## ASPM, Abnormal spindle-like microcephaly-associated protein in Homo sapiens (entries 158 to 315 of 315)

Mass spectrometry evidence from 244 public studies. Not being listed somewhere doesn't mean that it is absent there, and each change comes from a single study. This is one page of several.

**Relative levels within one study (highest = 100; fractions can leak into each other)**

  induced pluripotent stem cells 100, HT-29 cells 54, RKO cells 42
  COR-L24 cells 100, KYSE-270 cells 30, SU.86.86 cells 30, TT cells 12
  SK-N-AS cells 100, HEK293T cells 80, Jurkat cells 40, CAL-33 cells 20
  RPE1 cells 100, HEK293T cells 81, U2OS cells 64, HCT116 cells 41
  BLM cells 100, SK-MEL-147 cells 65, NCI-H2030 cells 63, K562 cells 61, down to MCF7 cells 26
  K562 cells 100, U2OS cells 8, HEK293 cells 6, GAMG cells 3, down to A549 cells 2
  fractions of HEK293T cells: REEP5-positive ER membrane vesicles 100, microsomes 86, whole 25

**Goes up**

  SDHA knockout vs control — human HEK293 cells — 1.7× (n=3)
  chronic heat stress 39 °C for 1 day vs 37 °C, wild type — human HEK293T cells — 1.8× (n=3)
  MG132 vs DMSO in complete medium — human HEK293T cells — 1.9× (n=4)
  MG132 vs DMSO in cysteine-free medium — human HEK293T cells — 1.5× (n=4)
  MG132 (from 2 h after infection) vs no MG132, in vaccinia virus infection at 12 h — human HFFF-TERT fibroblasts — 1.8× (n=3)
  Torin2 (24 h) vs DMSO — human HMC3 microglial cells — 1.6× (n=3)
  6 h (S phase) vs 0 h after release from palbociclib arrest — human hTERT-RPE-1 cells synchronised with palbociclib — 1.3× (n=2)
  10 h (G2) vs 0 h after release from palbociclib arrest — human hTERT-RPE-1 cells synchronised with palbociclib — 1.9× (n=2)
  15 h (M/early G1) vs 0 h after release from palbociclib arrest — human hTERT-RPE-1 cells synchronised with palbociclib — 2.5× (n=2)
  8 uM Bortezomib (4 h) vs untreated, proliferative cells — human IMR90 lung fibroblasts — 1.5× (n=4)
  day 14 of neuronal induction vs undifferentiated iPSCs — human iPSC-derived cells carrying doxycycline-inducible NGN2, cultured feeder-free — 1.8× (n=3)
  iPSC 201B7 vs parental dermal fibroblasts — human induced pluripotent stem cells 201B7 vs human dermal fibroblasts HDF1388 in culture — quantified only in iPSC (n=3)
  chronic BRAF-inhibitor resistant vs parental, both DMSO-treated — human K029A melanoma cells — 3.3× (n=3)
  pitavastatin plus GGPP vs pitavastatin alone, in BRAF-inhibitor resistant cells — human K029A melanoma cells — 2× (n=3)
  large cell carcinoma vs adenocarcinoma — early-stage non-small cell lung cancer tumours — 1.3× (n=22)
  large cell neuroendocrine carcinoma vs adenocarcinoma — early-stage non-small cell lung cancer tumours — 1.9× (n=10)
  co-culture with neural progenitor cells vs spheroids alone — human MCF-7 breast cancer cells FACS-sorted from 3D spheroids — 1.9× (n=4)
  talazoparib (50 nM, 48 h) vs DMSO — human MEL202 uveal melanoma cells with SF3B1 R625G mutation — 1.5× (n=3)
  wheldone (1 µM, 24 h) vs DMSO — human OVCAR3 ovarian cancer cells — 1.6× (n=3)
  β-boswellic acid (50 µM, 48 h) vs untreated — human PC-3 prostate cancer cells — 1.8× (n=3)
  day 8 vs day 0 of neuronal induction, 2D culture — human ReNcell neural stem cells differentiated into neurons — 2.3× (n=2)
  day 18 vs day 0 of neuronal induction, 2D culture — human ReNcell neural stem cells differentiated into neurons — 1.9× (n=2)
  VZV infection (48 h) vs uninfected — human SK-N-BE2 neuroblastoma cells — 2× (n=12)
  VZV infection (30 h) vs uninfected — human SK-N-BE2 neuroblastoma cells — 1.7× (n=4)
  H2O2 (60 min) vs untreated — chromatin fraction of human U2OS cells — 2.2× (n=4)

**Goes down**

  6 Gy irradiation (48 h) vs untreated, in PBRM1 knockout cells — human 1BR3-hTERT immortalized fibroblasts — 3.3× (n=2)
  gefitinib (48 h) vs untreated, both with control siRNA — human A431 epidermoid carcinoma cells — 1.7× (n=3)
  SARS-CoV-2 infection (24 h) vs uninfected — human A549-ACE2 cells — 1.3× (n=2)
  1 µM Compound X (18 h) vs DMSO vehicle — primary human intrahepatic cholangiocytes grown in culture — 2.3× (n=3)
  cortical organoids (IDMA medium) vs undifferentiated iPSCs — 10-week cortical organoids differentiated from human induced pluripotent stem cells vs human induced pluripotent stem cells (UCLiOO017-A-1 line) — quantified only in iPSC (n=3)
  Torin vs DMSO — cultured human cells (FamB set) — 1.4× (n=4)
  embryoid body differentiation vs undifferentiated stem cells — embryoid bodies differentiated from human HS980 embryonic stem cells vs human HS980 embryonic stem cells — 1.6× (n=3)
  5 µM FRB44 vs untreated — patient-derived GNS166 glioma stem cells cultured as adherent neural stem cell cultures — 1.9× (n=4)
  gefitinib-resistant HCC827/GR vs parental HCC827 — human HCC827 lung adenocarcinoma cells — quantified only in HCC827 parental (n=3)
  CB039 (24 h) vs DMSO — human HCT-116 colon cancer cells — 1.9× (n=4)
  CB093 (24 h) vs DMSO — human HCT-116 colon cancer cells — 1.7× (n=4)
  cycloheximide (100 µg/ml, 24 h) vs DMSO — human HEK293 cells — 1.4× (n=3)
  acetaminophen plus interleukin-6 vs interleukin-6 alone — human HepG2 hepatoma cells — 1.9× (n=3)
  PHD2 and GSTP1 double knockout vs control — human HT29 colorectal cancer cells — quantified only in Control (n=3)
  10 mM FAC with copper vs untreated — human Huh7 hepatoma cells — 1.7× (n=4)
  Zika virus infection vs mock, in empty-vector control cells — human Huh7.5 hepatoma cells transduced with lentivirus — quantified only in control mock (n=4)
  replicative senescent vs proliferative — NP-40-insoluble fraction of human IMR90 lung fibroblasts — 1.7× (n=4)
  Inflachromene (5 days) vs untreated — proliferative early-passage human IMR90 lung fibroblasts — quantified only in untreated (n=3)
  serum starvation (0.01% FBS, 1 day) vs complete medium — proliferative early-passage human IMR90 lung fibroblasts — quantified only in untreated (n=3)
  hydrogen peroxide (2 h, lysed 24 h later) vs untreated — proliferative early-passage human IMR90 lung fibroblasts — quantified only in untreated (n=3)
  replicative senescence vs proliferative cells — human IMR90 lung fibroblasts — 1.6× (n=4)
  induced hepatocytes vs iPSCs, both control — induced hepatocytes differentiated from human iPSCs in culture vs human induced pluripotent stem cells — quantified only in iPSC control (n=5)
  Ngn2-induced neurons (18 days) vs hiPSCs — human hiPSC-derived Ngn2-induced neurons vs human hiPSCs — 2.4× (n=2)
  day 2 vs day 0 of neuronal differentiation — H9 human embryonic stem cells differentiating into induced neurons by NGN2 induction — 1.8× (n=2)
  day 4 vs day 0 of neuronal differentiation — H9 human embryonic stem cells differentiating into induced neurons by NGN2 induction — 3× (n=2)
  day 6 vs day 0 of neuronal differentiation — H9 human embryonic stem cells differentiating into induced neurons by NGN2 induction — 2.5× (n=2)
  day 8 vs day 0 of neuronal differentiation — H9 human embryonic stem cells differentiating into induced neurons by NGN2 induction — 3.7× (n=2); this study has 2 more such comparisons
  day 7 of neuronal induction vs undifferentiated iPSCs — human iPSC-derived cells carrying doxycycline-inducible NGN2, cultured feeder-free — 2× (n=3)
  day 17 of differentiation vs day 0 — human induced pluripotent stem cells differentiated into keratinocytes in culture — 4.6× (n=5)
  day 3 of neuronal differentiation vs undifferentiated iPSCs — human KOLF2.1J iPSCs differentiated into neurons in culture — 1.8× (n=5)
  day 10 of neuronal differentiation vs undifferentiated iPSCs — human KOLF2.1J iPSCs differentiated into neurons in culture — 8.2× (n=5)
  day 14 of neuronal differentiation vs undifferentiated iPSCs — human KOLF2.1J iPSCs differentiated into neurons in culture — 3.3× (n=5)
  day 4 of differentiation vs day 0 iPSCs — human Ff-I01 iPSCs differentiated into hepatocyte-like cells in 2D culture — 2.2× (n=2)
  day 7 of differentiation vs day 0 iPSCs — human Ff-I01 iPSCs differentiated into hepatocyte-like cells in 2D culture — 2.3× (n=3)
  day 9 of differentiation vs day 0 iPSCs — human Ff-I01 iPSCs differentiated into hepatocyte-like cells in 2D culture — 2.2× (n=3)
  day 11 of differentiation vs day 0 iPSCs — human Ff-I01 iPSCs differentiated into hepatocyte-like cells in 2D culture — 2.5× (n=3)
  day 13 of differentiation vs day 0 iPSCs — human Ff-I01 iPSCs differentiated into hepatocyte-like cells in 2D culture — 2.3× (n=3)
  pitavastatin (24 h) vs DMSO, in BRAF-inhibitor resistant cells — human K029A melanoma cells — 1.9× (n=3)
  pitavastatin (24 h) vs DMSO, in LacZ-expressing cells — chronically BRAF-inhibitor adapted human K029A melanoma cells — 1.4× (n=3)
  MALAT1 knockdown vs negative control — human LM3 hepatocellular carcinoma cells — quantified only in control (n=3)
  long-term estrogen-deprived (LTED) cells in their own estrogen-free medium vs parental cells in normal medium — human MCF7 breast cancer cells — 1.6× (n=3)
  CD44 siRNA knockdown vs control — human MDA-MB-231 breast cancer cells — 1.3× (n=3)
  palbociclib (7 days) vs DMSO, in serum-containing medium — human MDA-MB-231 breast cancer cells — 2.5× (n=2)
  palbociclib (7 days) vs DMSO, serum-free medium for the last 24 h — human MDA-MB-231 breast cancer cells — 2.4× (n=3)
  palbociclib (24 h) vs DMSO — human MM.1S multiple myeloma cells — 1.9× (n=2)
  YKL-06-102 (24 h) vs DMSO — human MM.1S multiple myeloma cells — 1.7× (n=2)
  E14 (1 µM, 18 h) vs DMSO — human MM.1S multiple myeloma cells — 2.2× (n=4)
  IFN-γ (48 h) vs no IFN-γ, both with negative control siRNA — human NCI-H1944 lung adenocarcinoma cells — 1.4× (n=3)
  IFN-γ (48 h) vs no IFN-γ, both with PTP4A1 siRNA — human NCI-H1944 lung adenocarcinoma cells — 1.4× (n=3)
  compound T (48 h) vs DMSO — human NCI-H660 cells — 1.5× (n=3)
  doxycycline-induced CDS2 knockout vs DMSO vehicle — human OMM2.5 uveal melanoma cells expressing Cas9 with a doxycycline-inducible CDS2 sgRNA — 2.7× (n=3)
  PRLX-93936 (500 nM, 10 h) vs DMSO — human PANC-1 pancreatic cancer cells — 1.9× (n=3)
  RMC-7977 (24 h) vs DMSO — human PANC-1 pancreatic cancer cells — 2× (n=3)
  RMC-7977 (168 h) vs DMSO — human PANC-1 pancreatic cancer cells — 2.2× (n=3)
  5 uM brequinar (24 h) vs DMSO — human PaTu-8988T pancreatic cancer cells — 1.7× (n=3)
  compound T (48 h) vs DMSO — human PC3 cells — quantified only in PC3 DMSO (n=3)
  ZNF217 knockout vs wild type — human RC-K8 lymphoma cell clones — 1.5× (n=4)
  differentiation for 10 days vs undifferentiated, wild type — human SH-SY5Y neuroblastoma cells — quantified only in WT undifferentiated (n=3)
  DOT1L inhibitor plus EZH2 inhibitor vs DMSO — human SU-DHL-6 diffuse large B cell lymphoma cells — 2.6× (n=4)
  TA shRNA knockdown vs no knockdown, both with doxycycline for 9 days — human WaGa Merkel cell carcinoma cells — quantified only in control (n=3)

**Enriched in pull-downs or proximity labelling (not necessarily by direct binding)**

  FLAG-RSK3 pull-down vs empty FLAG vector pull-down — anti-FLAG pull-downs from human 293GP cells — quantified only in FLAG-RSK3 (n=3)
  Strep-tagged ubiquitin pull-down vs empty beads — Strep-Tactin pull-downs from human HEK293T whole cell extract — quantified only in Ub wild type (n=3)
  MCP-E1A-HSF1-MLLx3 pull-down vs unfused MCP pull-down — anti-FLAG pull-downs from human HEK293T cells expressing dCas9 and a CXCR4-targeting gRNA — quantified only in E1A-HSF1-MLLx3 (n=4)
  MCP-VIRF2-ICP4-11-MLLx3 pull-down vs unfused MCP pull-down — anti-FLAG pull-downs from human HEK293T cells expressing dCas9 and a CXCR4-targeting gRNA — quantified only in VIRF2-ICP4-MLLx3 (n=4)
  GFP-PRICKLE1 pull-down vs GFP alone — anti-GFP pull-downs from human MDA-MB-231 breast cancer cells stably expressing GFP or GFP-PRICKLE1 — quantified only in GFP-PRICKLE1 (n=2)
  TurboID-TRIM52 pull-down vs TurboID-EGFP pull-down, both with epoxomicin — streptavidin pull-downs of biotinylated proteins from human RKO cells expressing TurboID-TRIM52 vs streptavidin pull-downs of biotinylated proteins from human RKO cells expressing TurboID-EGFP — 11× (n=3)

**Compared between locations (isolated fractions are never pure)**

  fibroblasts vs iPSCs — Homo sapiens — 3.3× lower (n=3)
  microsomes vs cell lysate — human HEK293T cells expressing cleavable epitope-tagged REEP5 — 3× higher (n=3)
  HT-29 cells vs iPSCs — Homo sapiens — 1.8× lower (n=3)
  HUVECs vs iPSCs — Homo sapiens — quantified only in iPSC (n=3)
  nucleus vs whole cell input — human neural stem cells — 1.7× lower (n=4)
  nucleus vs cytosol — human neural stem cells — 1.6× lower (n=4)
  RKO cells vs iPSCs — Homo sapiens — 2.4× lower (n=3)

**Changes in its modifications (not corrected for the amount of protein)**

  S1103 phosphorylation (Q8IZT6): vvDD-IL2 vaccinia virus infection vs mock — human PANC-1 pancreatic carcinoma cells — 1.8× lower (n=4)
  S1103 phosphorylation (Q8IZT6): okadaic acid vs untreated — human retinal pigment epithelial cells — 1.6× higher (n=3)
  S1103 phosphorylation (Q8IZT6): DYRK1B-SFB overexpression (doxycycline, 36 h) vs DYRK1B control line — human RPE1 epithelial cells — 4.2× lower (n=2)
  S1103 phosphorylation (Q8IZT6): MRTX1257 (72 h) vs DMSO — human SW837 colorectal cancer cells — 1.3× lower (n=4)
  S14 phosphorylation (Q8IZT6): 30 min anti-IgM stimulation vs unstimulated, both with DMSO solvent — human BL-2 Burkitt lymphoma cells — 1.4× higher (n=2)
  S14 phosphorylation (Q8IZT6): MRTX1257 (24 h) vs DMSO — human MIA PaCa-2 pancreatic cancer cells — 1.9× lower (n=4)
  S14 phosphorylation (Q8IZT6): copanlisib (24 h) vs vehicle control (24 h) — human pancreatic ductal adenocarcinoma cells — 2.1× lower (n=3)
  S14 phosphorylation (Q8IZT6): copanlisib plus subasumstat (24 h) vs vehicle control (24 h) — human pancreatic ductal adenocarcinoma cells — 2× lower (n=3)
  S14 phosphorylation (Q8IZT6): LB-100 (4 µM, 12 h) vs untreated — human SW-480 colorectal adenocarcinoma cells — 1.5× higher (n=4)
  S170 phosphorylation (Q8IZT6): glucagon vs vehicle — human hepatocellular carcinoma cells, phosphopeptide-enriched — 4.4× higher (n=4)
  S170 phosphorylation (Q8IZT6): USP7 inhibitor (2 h) vs untreated — human retinal pigment epithelial cells — 1.8× higher (n=3)
  S170 phosphorylation (Q8IZT6): USP7 inhibitor (4 h) vs untreated — human retinal pigment epithelial cells — 2.4× higher (n=2)
  S170 phosphorylation (Q8IZT6): okadaic acid vs untreated — human retinal pigment epithelial cells — 2.1× higher (n=3)
  S170 phosphorylation (Q8IZT6): LB-100 (4 µM, 12 h) vs untreated — human SW-480 colorectal adenocarcinoma cells — quantified only in LB-100 (n=4)
  S1825 phosphorylation (Q8IZT6): okadaic acid vs untreated — human retinal pigment epithelial cells — 1.6× higher (n=3)
  S1825 phosphorylation (Q8IZT6): DYRK1A(WT)-SFB overexpression vs parental — human RPE-1 retinal pigment epithelial cells — 3.3× lower (n=4)
  S1825 phosphorylation (Q8IZT6): kinase-dead DYRK1A(K188R)-SFB vs wild-type DYRK1A-SFB overexpression — human RPE-1 retinal pigment epithelial cells — 3.5× higher (n=4)
  S190 phosphorylation (Q8IZT6): 10% serum (10 min) vs untreated — human ML-1 cells — 5× lower (n=4)
  S280 phosphorylation (Q8IZT6): HBSS starvation (1 h) vs fed DMEM — human A549 cells — 1.9× lower (n=6)
  S280 phosphorylation (Q8IZT6): 30 min anti-IgM stimulation vs unstimulated, both with DMSO solvent — human BL-2 Burkitt lymphoma cells — 1.7× lower (n=2)
  S3387 phosphorylation (Q8IZT6): MRTX1257 (24 h) vs DMSO — human MIA PaCa-2 pancreatic cancer cells — 1.3× lower (n=4)
  S367 phosphorylation (Q8IZT6): 30 min anti-IgM stimulation vs unstimulated, both with DMSO solvent — human BL-2 Burkitt lymphoma cells — 2.6× higher (n=2)
  S367 phosphorylation (Q8IZT6): 10% serum (10 min) vs untreated — human DLD-1 cells — 2.5× higher (n=4)
  S367 phosphorylation (Q8IZT6): MRTX1257 (24 h) vs DMSO — human MIA PaCa-2 pancreatic cancer cells — 2.1× lower (n=4)
  S367 phosphorylation (Q8IZT6): DYRK1B-SFB overexpression (doxycycline, 36 h) vs DYRK1B control line — human RPE1 epithelial cells — 14× lower (n=2)
  S367 phosphorylation (Q8IZT6): DYRK1A(WT)-SFB overexpression vs parental — human RPE-1 retinal pigment epithelial cells — 4× lower (n=4)
  S367 phosphorylation (Q8IZT6): kinase-dead DYRK1A(K188R)-SFB vs wild-type DYRK1A-SFB overexpression — human RPE-1 retinal pigment epithelial cells — 5.3× higher (n=4)
  S367 phosphorylation (Q8IZT6): MRTX1257 (72 h) vs DMSO — human SW837 colorectal cancer cells — 1.7× lower (n=4)
  S392 phosphorylation (Q8IZT6): 10% serum (10 min) vs untreated — human DLD-1 cells — 2.3× higher (n=4)
  S392 phosphorylation (Q8IZT6): MRTX1257 (24 h) vs DMSO — human MIA PaCa-2 pancreatic cancer cells — 1.9× lower (n=4)
  S392 phosphorylation (Q8IZT6): MRTX1257 (72 h) vs DMSO — human SW837 colorectal cancer cells — 1.5× lower (n=4)
  S425 phosphorylation (Q8IZT6): 10% serum (10 min) vs untreated — human cardiac myocytes (HCM) in culture — 2× higher (n=4)
  S425 phosphorylation (Q8IZT6): MRTX1257 (24 h) vs DMSO — human NCI-H358 lung cancer cells — 1.6× lower (n=4)
  S425 phosphorylation (Q8IZT6): calcium ionophore-derived EVs (30 min) vs PBS — human HMEC-1 microvascular endothelial cells — 1.6× higher (n=3)
  S425 phosphorylation (Q8IZT6): MRTX1257 (24 h) vs DMSO — human MIA PaCa-2 pancreatic cancer cells — 1.4× lower (n=4)
  S425 phosphorylation (Q8IZT6): vvDD-IL2 vaccinia virus infection vs mock — human PANC-1 pancreatic carcinoma cells — 1.4× lower (n=4)
  S425 phosphorylation (Q8IZT6): DYRK1A(WT)-SFB overexpression vs parental — human RPE-1 retinal pigment epithelial cells — 2.4× lower (n=4)
  S425 phosphorylation (Q8IZT6): kinase-dead DYRK1A(K188R)-SFB vs wild-type DYRK1A-SFB overexpression — human RPE-1 retinal pigment epithelial cells — 2.1× higher (n=4)
  S605 phosphorylation (Q8IZT6): 30 min anti-IgM stimulation vs unstimulated, both with DMSO solvent — human BL-2 Burkitt lymphoma cells — 2.1× lower (n=2)
  S605 phosphorylation (Q8IZT6): Salmonella infection (30 min) vs uninfected — human HCT116 cells — 1.8× lower (n=3)
  S605 phosphorylation (Q8IZT6): Salmonella infection (2 h) vs uninfected — human HCT116 cells — 2.1× lower (n=3)
  S605 phosphorylation (Q8IZT6): vvDD-IL2 vaccinia virus infection vs mock — human PANC-1 pancreatic carcinoma cells — 2.2× lower (n=4)
  S605 phosphorylation (Q8IZT6): copanlisib (24 h) vs vehicle control (24 h) — human pancreatic ductal adenocarcinoma cells — 1.9× lower (n=3)
  S605 phosphorylation (Q8IZT6): copanlisib plus subasumstat (24 h) vs vehicle control (24 h) — human pancreatic ductal adenocarcinoma cells — 1.6× lower (n=3)
  S605 phosphorylation (Q8IZT6): DYRK1B-SFB overexpression (doxycycline, 36 h) vs DYRK1B control line — human RPE1 epithelial cells — 1.6× lower (n=2)
  S605 phosphorylation (Q8IZT6): DYRK1A(WT)-SFB overexpression vs parental — human RPE-1 retinal pigment epithelial cells — 2.5× lower (n=4)
  S605 phosphorylation (Q8IZT6): kinase-dead DYRK1A(K188R)-SFB vs wild-type DYRK1A-SFB overexpression — human RPE-1 retinal pigment epithelial cells — 2.5× higher (n=4)
  S605 phosphorylation (Q8IZT6): LB-100 (4 µM, 12 h) vs untreated — human SW-480 colorectal adenocarcinoma cells — 1.7× higher (n=4)
  T1532 and/or Y1534 phosphorylation (Q8IZT6): longdaysin (10 µM, 48 h) vs DMSO — human U2OS cells — 1.4× lower (n=3)
  T622 phosphorylation (Q8IZT6): MRTX1257 (24 h) vs DMSO — human MIA PaCa-2 pancreatic cancer cells — 2× lower (n=4)
  T622 phosphorylation (Q8IZT6): MRTX1257 (72 h) vs DMSO — human SW837 colorectal cancer cells — 1.4× lower (n=4)
  T647 phosphorylation (Q8IZT6): 30 min anti-IgM stimulation vs unstimulated, both with DMSO solvent — human BL-2 Burkitt lymphoma cells — 2.5× lower (n=2)
  T647 phosphorylation (Q8IZT6): LB-100 (4 µM, 12 h) vs untreated — human SW-480 colorectal adenocarcinoma cells — 4.3× higher (n=4)